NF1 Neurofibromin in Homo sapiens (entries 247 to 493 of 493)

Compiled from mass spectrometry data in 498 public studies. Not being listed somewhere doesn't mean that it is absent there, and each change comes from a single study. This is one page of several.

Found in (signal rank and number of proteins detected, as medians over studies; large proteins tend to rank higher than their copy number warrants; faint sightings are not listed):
- bronchial epithelial cells (Homo sapiens with Severe acute respiratory syndrome-related coronavirus); #3200 of 5400 (1 study)
- iPSC-derived microglia; #3600 of 6700 (2 studies, 2400 to 4800)
- iPSC-derived neurons; #3600 of 6900 (5 studies, 2600 to 4500)
- cholangiocytes; #3800 of 7500 (1 study)
- bone marrow mesenchymal stromal cells; #3100 of 4800 (2 studies, 2400 to 3700)
- NCI-H1975 cells; #3900 of 7900 (1 study)
- dental pulp stem cells; #2900 of 4400 (1 study)
- synovial fibroblasts; #3400 of 6000 (1 study)
- cerebral organoids; #3900 of 7500 (3 studies, 3000 to 4800)
- QBI-293 cells; #3700 of 7000 (1 study)
- stem cell-derived cerebral organoids; #3400 of 5600 (1 study)
- patient-derived tumoroids; #3700 of 6600 (1 study)
- T-REx-293 cells; #3800 of 7100 (2 studies, 3200 to 4400)
- SW480 cells; #4100 of 8200 (4 studies, 3600 to 4800)
- iPSC-derived myoblasts; #3400 of 5700 (1 study)
- proximal tubular epithelial cells; #3600 of 6400 (1 study)
- IGROV1 cells; #3300 of 5200 (1 study)
- differentiated neural progenitor cells; #3500 of 5900 (1 study)
- pancreatic islets; #3800 of 6900 (1 study)
- lymphoma cell lines; #4400 of 9100 (1 study)
- blood outgrowth endothelial cells; #4200 of 8300 (1 study)
- MOLT-4 cells; #3600 of 6100 (1 study)
- DKFZ-BT40 cells; #3500 of 5600 (1 study)
- colon organoids; #3400 of 5400 (2 studies, 1900 to 4900)
- U-87 MG cells; #3200 of 4900 (2 studies, 1600 to 4900)
- liver spheroids; #3600 of 5900 (1 study)
- SEM cells; #4200 of 8100 (1 study)
- blastocyst; #3500 of 5800 (1 study)
- MCF7 cells; #4100 of 7800 (9 studies, middle half 2500 to 4400)
- pericytes; #3800 of 6500 (1 study)
- MEG-01 cells; #4000 of 7300 (2 studies, 3600 to 4400)
- pluripotent stem cells; #3500 of 5600 (1 study)
- A431 cells; #4200 of 8000 (2 studies, 3800 to 4600)
- dentate gyrus; #3300 of 4900 (1 study)
- MCF10A cells; #4000 of 7300 (4 studies, 1500 to 5100)
- high-grade glioma; #3200 of 4600 (1 study)
- RC-K8 cells; #4200 of 7800 (1 study)
- Calu-3 cells; #4100 of 7400 (2 studies, 3100 to 5100)
- DU145 cells; #3800 of 6200 (2 studies, 3400 to 4100)
- skin fibroblasts; #3600 of 5700 (3 studies, 1900 to 3700)
- CD34+ hematopoietic stem/progenitor cells; #4000 of 7000 (1 study)
- pericytes (Homo sapiens with Severe acute respiratory syndrome coronavirus 2); #3900 of 6500 (1 study)
- peripheral blood leukemia cells; #3600 of 5600 (1 study)
- liver endothelial cells; #4400 of 8400 (1 study)
- exocrine pancreas parenchyma; #3700 of 5900 (1 study)
- H460 cells; #3900 of 6500 (1 study)
- Flp-In 293 cells; #4300 of 7700 (1 study)
- articular chondrocytes; #4200 of 7200 (1 study)
- SW620 cells; #4400 of 7900 (1 study)
- U1 cells (Homo sapiens with Human immunodeficiency virus 1); #4000 of 6400 (1 study)
- pericytes (Homo sapiens with Human immunodeficiency virus 1 with Severe acute respiratory syndrome coronavirus 2); #4000 of 6500 (1 study)
- iPSC-derived cardiomyocytes; #4100 of 6500 (1 study)
- anterior lens capsule; #3700 of 5500 (1 study)
- Hs 578T cells; #3900 of 5800 (1 study)
- NCI-H2030 cells; #4000 of 6200 (1 study)
- PANC-1 cells; #4400 of 7500 (4 studies, 3000 to 5700)
- gastric cancer cell lines; #4400 of 7500 (1 study)
- SKM-1 cells; #4000 of 6000 (1 study)
- cardiac endothelial cells; #4700 of 8400 (1 study)
- AC16 cells; #4100 of 6500 (2 studies, 4100 to 4200)
- hESC-derived organoids; #4400 of 7200 (1 study)
- HUVEC; #4900 of 8900 (2 studies, 4300 to 5400)
- astrocytes; #3900 of 5600 (1 study)
- pancreas; #4200 of 6400 (2 studies, 4100 to 4200)
- lung endothelial cells; #4800 of 8500 (1 study)
- TEX cells; #4300 of 6800 (1 study)
- tumor pericytes; #3900 of 5600 (1 study)
- A673 cells; #4000 of 5900 (2 studies, 3700 to 4400)
- prostate cancer cells; #5200 of 9600 (1 study)
- SW1463 cells; #4900 of 8600 (1 study)
- Jurkat cells; #4600 of 7600 (6 studies, 640 to 5600)
- kidney endothelial cells; #4900 of 8500 (1 study)
- colorectal tumor; #4800 of 8000 (2 studies, 3500 to 6100)
- liver metastasis; #4500 of 7000 (1 study)
- head and neck squamous cell carcinoma tumor; #5200 of 9200 (1 study)
- BLM cells; #4800 of 7700 (1 study)
- thoracic aorta; #4500 of 6800 (1 study)
- MD55A3 cells; #4800 of 7700 (1 study)
- SK-MEL-147 cells; #4900 of 8000 (1 study)
- kidney; #4400 of 6400 (1 study)
- brain endothelial cells; #5100 of 8500 (1 study)
- SK-MEL-2 cells; #5100 of 8000 (1 study)
- MM.1S cells; #5200 of 8300 (1 study)
- metastatic pancreatic ductal adenocarcinoma tumor; #4800 of 7000 (1 study)
- ovarian tumor; #5400 of 8100 (2 studies, 4500 to 6200)
- LP-1 cells; #5400 of 8100 (1 study)
- IMR-90 cells; #5200 of 7500 (1 study)

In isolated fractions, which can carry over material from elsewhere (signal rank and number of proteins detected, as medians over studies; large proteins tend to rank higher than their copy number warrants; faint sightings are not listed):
- plasma cells, cell surface; #100 of 3500 (1 study)
- RL95-2 cells, extracellular vesicles; #75 of 1400 (1 study)
- PANC-1 cells, extracellular vesicles; #220 of 2500 (1 study)
- metastatic melanoma tissue, extracellular vesicles; #380 of 6000 (1 study)
- cerebral cortex, synaptoneurosomes; #370 of 5400 (1 study)
- T47D cells, mitochondria; #260 of 2100 (1 study)
- angular gyrus, sarkosyl-insoluble fraction; #600 of 7500 (1 study)
- fibroblasts, organelles; #580 of 6700 (1 study)
- fibroblasts, organelles (Homo sapiens with Murine respirovirus); #580 of 6700 (1 study)
- SHEP21N cells, membranes; #540 of 3200 (1 study)
- HEK293 cells, polysome fractions 9-10; #610 of 2900 (1 study)
- spinal cord, synaptoneurosomes; #860 of 5500 (1 study)
- PNT2 cells, membranes; #670 of 3000 (1 study)
- angular gyrus, Sarkosyl-soluble fraction; #920 of 4000 (1 study)
- fibroblasts, nucleus; #1300 of 6600 (1 study)
- fibroblasts, nucleus (Homo sapiens with Murine respirovirus); #1400 of 6600 (1 study)
- Huh7 cells, nucleus; #1200 of 4200 (1 study)
- brain white matter, myelin; #1200 of 4600 (1 study)
- fibroblasts, cytosol; #1600 of 6100 (1 study)
- fibroblasts, cytosol (Homo sapiens with Murine respirovirus); #1700 of 5900 (1 study)

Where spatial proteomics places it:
- cytosol (UniProt gives nucleus and nucleolus); NCI-H1975 cells, NCI-H2009 cells

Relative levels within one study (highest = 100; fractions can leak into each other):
- T47D cells 100, BT-20 cells 73, HCC1143 cells 69, CAL-51 cells 66, down to SUM149PT cells 29
- hepatic stellate cells 100, liver sinusoidal endothelial cells 24, Kupffer cells 5, hepatocytes 4
- HT-29 cells 100, induced pluripotent stem cells 51, RKO cells 10
- U2OS cells 100, RPE1 cells 83, HEK293T cells 73, HCT116 cells 9
- A431 cells 100, NCI-H1975 cells 94, LPS141 cells 86, NCI-H2030 cells 63, down to Jurkat cells 36
- Panc 10.05 cells 100, SW1990 cells 97, HPAC cells 50, MIA PaCa-2 cells 37, down to AsPC-1 cells 12
- U2OS cells 100, K562 cells 63, GAMG cells 59, LNCaP cells 57, down to HepG2 cells 6
- T47D cells mitochondria 100, MDA-MB-231 cells mitochondria 19, MCF-12F cells mitochondria 17

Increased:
- 22Rv1 prostate cancer cells vs benign RWPE-1 cells, both in MEM [human 22Rv1 prostate cancer cells vs human RWPE-1 benign prostate epithelial cells]: 2.1× (n=3)
- EBV infection (4 days) vs uninfected [primary B cells isolated from human peripheral blood and cultured]: 1.7× (n=3)
- EBV infection (7 days) vs uninfected [primary B cells isolated from human peripheral blood and cultured]: 1.7× (n=3)
- EBV infection (14 days) vs uninfected [primary B cells isolated from human peripheral blood and cultured]: 1.8× (n=3)
- EBV infection (28 days) vs uninfected [primary B cells isolated from human peripheral blood and cultured]: 1.9× (n=3)
- cortical organoids (IDMA medium) vs undifferentiated iPSCs [10-week cortical organoids differentiated from human induced pluripotent stem cells vs human induced pluripotent stem cells (UCLiOO017-A-1 line)]: 2× (n=3)
- 14 days of differentiation (PBS) vs undifferentiated [human neural stem cells differentiated in culture for 14 days vs human neural stem cells in culture]: 1.7× (n=3)
- PSTK knockout vs wild type [human HT-1080 cells]: 2.5× (n=5)
- PSTK knockout vs wild type, both treated with BSO [human HT-1080 cells]: 2.4× (n=5)
- ionizing radiation-induced senescence vs proliferating cells [human hTERT RPE-1 retinal pigment epithelial cells]: 1.6× (n=4)
- Ngn2-induced neurons (18 days) vs hiPSCs [human hiPSC-derived Ngn2-induced neurons vs human hiPSCs]: 5.5× (n=2)
- day 1 vs day 0 of neuronal differentiation [H9 human embryonic stem cells differentiating into induced neurons by NGN2 induction]: 1.3× (n=2)
- day 2 vs day 0 of neuronal differentiation [H9 human embryonic stem cells differentiating into induced neurons by NGN2 induction]: 1.5× (n=2)
- day 4 vs day 0 of neuronal differentiation [H9 human embryonic stem cells differentiating into induced neurons by NGN2 induction]: 1.5× (n=2)
- day 6 vs day 0 of neuronal differentiation [H9 human embryonic stem cells differentiating into induced neurons by NGN2 induction]: 1.6× (n=2); this study has 3 more such comparisons
- day 15 vs day 9 of differentiation [human iPSC-derived NGN2-induced glial-free excitatory neurons (igNeurons) differentiated from iPSCs]: 1.5× (n=3)
- day 7 of neuronal induction vs undifferentiated iPSCs [human iPSC-derived cells carrying doxycycline-inducible NGN2, cultured feeder-free]: 1.8× (n=3)
- day 14 of neuronal induction vs undifferentiated iPSCs [human iPSC-derived cells carrying doxycycline-inducible NGN2, cultured feeder-free]: 1.9× (n=3)
- iPSC 201B7 vs parental dermal fibroblasts [human induced pluripotent stem cells 201B7 vs human dermal fibroblasts HDF1388 in culture]: 1.5× (n=3)
- day 10 of neuronal differentiation vs undifferentiated iPSCs [human KOLF2.1J iPSCs differentiated into neurons in culture]: 1.6× (n=5)
- day 14 of neuronal differentiation vs undifferentiated iPSCs [human KOLF2.1J iPSCs differentiated into neurons in culture]: 1.7× (n=5)
- day 21 of neuronal differentiation vs undifferentiated iPSCs [human KOLF2.1J iPSCs differentiated into neurons in culture]: 1.5× (n=5)
- day 28 of neuronal differentiation vs undifferentiated iPSCs [human KOLF2.1J iPSCs differentiated into neurons in culture]: 1.5× (n=5)
- hepatocellular carcinoma tumor vs adjacent non-tumor tissue [liver tissue from patients with hepatocellular carcinoma]: 2.3× (n=124)
- day 15 of differentiation vs day 0, wild type [human LUHMES cells differentiated towards neurons in culture]: 2.4× (n=3)
- transformed M1B26 cells vs MCF10A cells [FACS-sorted green-labelled human M1B26 cells (transformed MCF10A derivative) vs FACS-sorted red-labelled human MCF10A breast epithelial cells]: 1.5× (n=5)
- long-term estrogen deprivation vs parental regular medium [human MCF7 breast cancer cells]: 1.7× (n=3)
- BCL2 inhibitor (72 h) vs DMSO [human high-grade serous ovarian cancer cells]: 3.4× (n=3)
- PC3 prostate cancer cells vs benign RWPE-1 cells, both in MEM [human PC3 prostate cancer cells vs human RWPE-1 benign prostate epithelial cells]: 1.7× (n=3)
- day 3 vs day 0 of neuronal induction, 2D culture [human ReNcell neural stem cells differentiated into neurons]: 1.5× (n=2)
- day 8 vs day 0 of neuronal induction, 2D culture [human ReNcell neural stem cells differentiated into neurons]: 1.8× (n=2)
- day 18 vs day 0 of neuronal induction, 2D culture [human ReNcell neural stem cells differentiated into neurons]: 1.8× (n=2)
- day 8 vs day 0 of neuronal induction, 3D culture [human ReNcell neural stem cells differentiated into neurons]: 1.5× (n=2)
- day 18 vs day 0 of neuronal induction, 3D culture [human ReNcell neural stem cells differentiated into neurons]: 1.6× (n=2)
- retinoic acid then retinoic acid plus TPA in 3% FBS for 6 days vs undifferentiated [human SH-SY5Y neuroblastoma cells]: 1.6× (n=3)
- 500 nM decitabine vs untreated [human SKOV3-IP1 ovarian cancer cells]: 1.5× (n=3)
- MVA infection (12 h) vs mock-infected (12 h) [PMA-differentiated human THP-1 macrophages]: 1.3× (n=2)
- PMA-differentiated M0 macrophages vs undifferentiated THP-1 monocytes [PMA-differentiated human THP-1 macrophages vs human THP-1 cells]: 1.7× (n=3)

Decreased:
- chronic heat stress 39 °C for 1 day vs 37 °C, wild type [human HEK293T cells]: 1.6× (n=3)
- TSPAN2 overexpression vs CD63 overexpression [extracellular vesicles from human HEK-293T cells]: 2× (n=3)
- NCGC-6782 (1 µM, 24 h) vs DMSO [human HT-1080 cells]: 1.6× (n=4)
- DMAG-17 (3 days) vs untreated [proliferative early-passage human IMR90 lung fibroblasts]: 1.7× (n=3)
- day 7 of differentiation vs day 0 iPSCs [human Ff-I01 iPSCs differentiated into hepatocyte-like cells in 2D culture]: 1.5× (n=3)
- day 11 of differentiation vs day 0 iPSCs [human Ff-I01 iPSCs differentiated into hepatocyte-like cells in 2D culture]: 1.3× (n=3)
- day 13 of differentiation vs day 0 iPSCs [human Ff-I01 iPSCs differentiated into hepatocyte-like cells in 2D culture]: 1.4× (n=3)
- apical-out suspension culture vs Matrigel culture, both in differentiation medium for 6 days [human jejunal enteroids derived from adult stem cells]: 2.3× (n=4)
- erdafitinib-resistant vs parental [human JMSU1 bladder cancer cells]: 1.6× (n=3)
- chronic BRAF-inhibitor resistant vs parental, both DMSO-treated [human K029A melanoma cells]: 1.7× (n=3)
- day 10 vs day 1 of differentiation, with IGF1 [primary human myotubes differentiated in culture from skeletal muscle myoblasts in serum-free medium]: 1.7× (n=4)
- day 59 duct-like organoids vs day 13 pancreatic progenitors [pancreatic cells differentiated in vitro from human embryonic stem cell line HUES8]: 1.4× (n=3)
- 5 uM brequinar (24 h) vs DMSO [human PaTu-8902 pancreatic cancer cells]: 1.3× (n=3)
- 5 uM brequinar (7 days) vs DMSO [human PaTu-8902 pancreatic cancer cells]: 1.5× (n=3)
- reconditioning with whole blood vs decellularized [tissue-engineered human veins]: 1.4× (n=15)

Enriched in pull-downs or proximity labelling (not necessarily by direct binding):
- wild-type KRAS PhastID pull-down vs no-bait control [PhastID proximity-labeling streptavidin pull-downs from human A549 cells]: quantified only in KRAS WT bait (n=3)
- RPAP3 BioID vs EGFP BioID, with FBS [streptavidin pull-downs of BioID-labelled proteins from human Flp-In T-REx 293 cells]: quantified only in RPAP3 FBS (n=3)
- UXT BioID vs EGFP BioID, with FBS [streptavidin pull-downs of BioID-labelled proteins from human Flp-In T-REx 293 cells]: quantified only in UXT FBS (n=3)
- UXT BioID vs EGFP BioID, starvation [streptavidin pull-downs of BioID-labelled proteins from human Flp-In T-REx 293 cells]: quantified only in UXT starved (n=3)
- GFP-TRIB2 pull-down vs GFP alone [anti-GFP pull-downs from human HEK293T cells transiently expressing GFP-fusion proteins]: 3.1× (n=3)
- APEX2-SEC13 vs APEX2 alone, in parental cells [human 293T cells expressing APEX2 alone or APEX2-tagged ER exit site components]: quantified only in PAR SEC13 (n=4)
- APEX2-SEC13 vs APEX2 alone, in TECPR2 mutant cells [human 293T cells expressing APEX2 alone or APEX2-tagged ER exit site components]: quantified only in MUT SEC13 (n=4)
- miniTurbo-CSNK1G1 (30 min biotin) vs miniTurbo-V5 alone (60 min biotin) [streptavidin pull-downs from human HEK293T cells]: 2.7× (n=3)
- FAM134B BiCAP pull-down vs control vector pull-down [anti-GFP BiCAP pull-downs from human HEK293T cells co-expressing V1 and V2 constructs]: 6.9× (n=3)
- FAM134B BiCAP pull-down vs control vector pull-down, both with Torin 1 [anti-GFP BiCAP pull-downs from human HEK293T cells co-expressing V1 and V2 constructs]: 15× (n=3)
- EV RNA-tagged pull-down vs control, 3 h co-incubation [RNA-binding protein pull-downs from human Jurkat T cells co-incubated with EVs from RBE cells]: 12× (n=3)
- EV RNA-tagged pull-down vs control, 5 h co-incubation [RNA-binding protein pull-downs from human Jurkat T cells co-incubated with EVs from RBE cells]: 9.2× (n=3)

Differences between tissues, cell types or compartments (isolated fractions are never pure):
- hepatic stellate cells vs hepatocytes [Homo sapiens]: 29× higher (n=3)
- HT-29 cells vs iPSCs [Homo sapiens]: 2× higher (n=3)
- 30,000 g pellet vs 10,000 g pellet [extracellular vesicles from conditioned medium of human Jurkat cells]: 1.6× higher (n=3)
- 100,000 g pellet vs 10,000 g pellet [extracellular vesicles from conditioned medium of human Jurkat cells]: 1.9× higher (n=3)
- KURAMOCHI vs NIHOVCAR3 cells [Homo sapiens]: 2.7× lower (n=6)
- islets vs exocrine tissue, non-pregnant [Homo sapiens]: 1.8× higher (n=6)
- small extracellular vesicles vs cell lysate [human SW480 colorectal cancer cells]: quantified only in SW480 sEV (n=3)
- large extracellular vesicles vs cell lysate [human SW480 colorectal cancer cells]: quantified only in SW480 lEV (n=3)
- small extracellular vesicles vs cell lysate [human SW620 colorectal cancer cells]: 2.2× higher (n=3)
- large extracellular vesicles vs cell lysate [human SW620 colorectal cancer cells]: 2.4× higher (n=3)

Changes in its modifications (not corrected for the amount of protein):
- K1581 acetylation (P21359): HDAC3 knockout with catalytically inactive HDAC3 vs wild type [human HAP1 cells]: 1.7× lower (n=3)
- K1745 acetylation (P21359): HDAC3 knockout with catalytically inactive HDAC3 vs wild type [human HAP1 cells]: 2.3× lower (n=3)
- K200 acetylation (P21359): HDAC3 knockout with catalytically inactive HDAC3 vs wild type [human HAP1 cells]: 2.1× lower (n=3)
- S2460 phosphorylation (P21359): long-term estrogen-deprived (LTED) vs parental, both serum-starved and unstimulated [human MCF7 breast cancer cells]: 4.7× higher (n=3)
- S2495 phosphorylation (P21359): cisplatin for 24 h vs untreated, V5-CT45 cells [human OVCAR5 ovarian cancer cells]: 2× lower (n=4)
- S2496 phosphorylation (P21359): 30 min anti-IgM stimulation vs unstimulated, both with DMSO solvent [human BL-2 Burkitt lymphoma cells]: 1.7× higher (n=2)
- S2496 phosphorylation (P21359): doxycycline-induced KRAS G12D vs vehicle [human iPSC-derived alveolar epithelial type 2 cells carrying doxycycline-inducible KRAS G12D]: 1.3× higher (n=4)
- S2515 phosphorylation (P21359): CRP-XL (10 µg/ml, 5 min) vs resting [washed blood platelets from healthy adult volunteers]: 1.3× lower (n=5)
- S2515 phosphorylation (P21359): 10% serum (10 min) vs untreated [human HaCaT cells]: 1.6× lower (n=4)
- S2515 phosphorylation (P21359): DYRK1B-SFB overexpression (doxycycline, 36 h) vs DYRK1B control line [human RPE1 epithelial cells]: 1.4× lower (n=2)
- S2521 phosphorylation (P21359): 30 min anti-IgM stimulation vs unstimulated, both with DMSO solvent [human BL-2 Burkitt lymphoma cells]: 1.8× higher (n=2)
- S2521 phosphorylation (P21359): 10% serum (10 min) vs untreated [human DLD-1 cells]: 1.8× higher (n=4)
- S2521 phosphorylation (P21359): DYRK1B-SFB overexpression (doxycycline, 36 h) vs DYRK1B control line [human RPE1 epithelial cells]: 1.5× higher (n=2)
- S2523 phosphorylation (P21359): HBSS starvation (1 h) vs fed DMEM [human A549 cells]: 2.3× higher (n=6)
- S2523 phosphorylation (P21359): CRP-XL (10 µg/ml, 5 min) vs resting [washed blood platelets from healthy adult volunteers]: 1.6× higher (n=5)
- S2523 phosphorylation (P21359): 10% serum (10 min) vs untreated [human HaCaT cells]: 3.6× higher (n=4)
- S2523 phosphorylation (P21359): 10% serum (10 min) vs untreated [human MIA PaCa-2 cells]: 1.9× higher (n=4)
- S2523 phosphorylation (P21359): DYRK1B-SFB overexpression (doxycycline, 36 h) vs DYRK1B control line [human RPE1 epithelial cells]: 1.4× higher (n=2)
- S2523 phosphorylation (P21359): 2 µM rosiglitazone vs solvent control [differentiated human SGBS adipocytes at day 12]: 4.7× higher (n=4)
- S2543 phosphorylation (P21359): SARS-CoV-2 infection (24 h) vs mock [human A549-ACE2 cells]: 2.6× higher (n=3)
- S2543 phosphorylation (P21359): CRP-XL (10 µg/ml, 5 min) vs resting [washed blood platelets from healthy adult volunteers]: 1.6× higher (n=5)
- S2543 phosphorylation (P21359): Prostetin (250 nM, 1 h) vs DMSO, both stimulated with bFGF [human D425 medulloblastoma cells]: 1.3× lower (n=3)
- S2543 phosphorylation (P21359): 10% serum (10 min) vs untreated [human HaCaT cells]: 2.1× higher (n=4)
- S2543 phosphorylation (P21359): monkeypox virus infection (12 h) vs mock [human foreskin fibroblast HFF-1 cells]: 2× higher (n=5)
- S2543 phosphorylation (P21359): cisplatin for 24 h vs untreated, V5 control cells [human OVCAR5 ovarian cancer cells]: 1.9× lower (n=4)
- S2543 phosphorylation (P21359): cisplatin for 24 h vs untreated, V5-CT45 cells [human OVCAR5 ovarian cancer cells]: 2.2× lower (n=4)
- S2543 phosphorylation (P21359): SCF (8 min) vs untreated [human skin-derived mast cells cultured from skin]: 3.3× higher (n=3)
- S2543 phosphorylation (P21359): 4 days vs 0 min of differentiation [human pluripotent stem cells differentiating into cerebral organoids]: 1.4× higher (n=4)
- S2543 phosphorylation (P21359): 8 days vs 0 min of differentiation [human pluripotent stem cells differentiating into cerebral organoids]: 1.3× higher (n=4)
- S2543 phosphorylation (P21359): LB-100 (4 µM, 12 h) vs untreated [human SW-480 colorectal adenocarcinoma cells]: 2× higher (n=4)
- S2597 phosphorylation (P21359): 10% serum (10 min) vs untreated [human DLD-1 cells]: 1.8× higher (n=4)
- S2597 phosphorylation (P21359): MRTX1257 (24 h) vs DMSO [human NCI-H358 lung cancer cells]: 1.7× lower (n=4)
- S2597 phosphorylation (P21359): 10% serum (10 min) vs untreated [human HaCaT cells]: 3.4× higher (n=4)
- S2597 phosphorylation (P21359): MRTX1257 (24 h) vs DMSO [human MIA PaCa-2 pancreatic cancer cells]: 1.3× lower (n=4)
- S2597 phosphorylation (P21359): 8 days vs 0 min of differentiation [human pluripotent stem cells differentiating into cerebral organoids]: 1.7× higher (n=4)
- S2597 phosphorylation (P21359): MRTX1257 (24 h) vs DMSO [human SW837 colorectal cancer cells]: 1.6× lower (n=4)
- S2597 phosphorylation (P21359): hypoxia and glucose deprivation vs normoxia and glucose-replete [human T24 bladder cancer cells]: 2.4× lower (n=3)
- S2599 phosphorylation (P21359): 4 days vs 0 min of differentiation [human pluripotent stem cells differentiating into cerebral organoids]: 1.7× higher (n=4)
- S2599 phosphorylation (P21359): 8 days vs 0 min of differentiation [human pluripotent stem cells differentiating into cerebral organoids]: 1.6× higher (n=4)
- S2599 phosphorylation (P21359): MRTX1257 (24 h) vs DMSO [human SW837 colorectal cancer cells]: 1.4× lower (n=4)
- S2802 phosphorylation (P21359): cisplatin for 24 h vs untreated, V5 control cells [human OVCAR5 ovarian cancer cells]: 1.7× lower (n=4)
- S465 phosphorylation (P21359): vvDD-IL2 vaccinia virus infection vs mock [human PANC-1 pancreatic carcinoma cells]: 1.9× higher (n=4)
- S465 phosphorylation (P21359): kinase-dead DYRK1A(K188R)-SFB vs wild-type DYRK1A-SFB overexpression [human RPE-1 retinal pigment epithelial cells]: 1.5× higher (n=4)
- S657 phosphorylation (P21359): 30 min anti-IgM stimulation vs unstimulated, both with DMSO solvent [human BL-2 Burkitt lymphoma cells]: 1.9× higher (n=2)
- S657 phosphorylation (P21359): Prostetin (250 nM, 1 h) vs DMSO, both stimulated with bFGF [human D425 medulloblastoma cells]: 1.5× lower (n=3)
- S657 phosphorylation (P21359): vvDD-IL2 vaccinia virus infection vs mock [human PANC-1 pancreatic carcinoma cells]: 1.5× higher (n=4)
- S864 phosphorylation (P21359): MRTX1257 (24 h) vs DMSO [human NCI-H358 lung cancer cells]: 1.5× higher (n=4)
- S864 phosphorylation (P21359): okadaic acid vs untreated [human retinal pigment epithelial cells]: 1.3× lower (n=3)
- S876 phosphorylation (P21359): cisplatin for 24 h vs untreated, V5 control cells [human OVCAR5 ovarian cancer cells]: 2.1× lower (n=4)
- S876 phosphorylation (P21359): 2 µM rosiglitazone vs solvent control [differentiated human SGBS adipocytes at day 12]: 4.7× lower (n=4)
- S876 phosphorylation (P21359): differentiated adipocytes (solvent) vs preadipocytes [differentiated human SGBS adipocytes at day 12 vs human SGBS preadipocytes]: 5.2× higher (n=4)
- S879 phosphorylation (P21359): 10% serum (10 min) vs untreated [human DLD-1 cells]: 3.2× lower (n=4)
- S882 phosphorylation (P21359): 10% serum (10 min) vs untreated [human cardiac myocytes (HCM) in culture]: 4.1× lower (n=4)
- S882 phosphorylation (P21359): vvDD-IL2 vaccinia virus infection vs mock [human PANC-1 pancreatic carcinoma cells]: 1.4× higher (n=4)
- T2565 phosphorylation (P21359): CRP-XL (10 µg/ml, 5 min) vs resting [washed blood platelets from healthy adult volunteers]: 1.3× lower (n=5)
- T467 phosphorylation (P21359): vvDD-IL2 vaccinia virus infection vs mock [human PANC-1 pancreatic carcinoma cells]: 1.4× higher (n=4)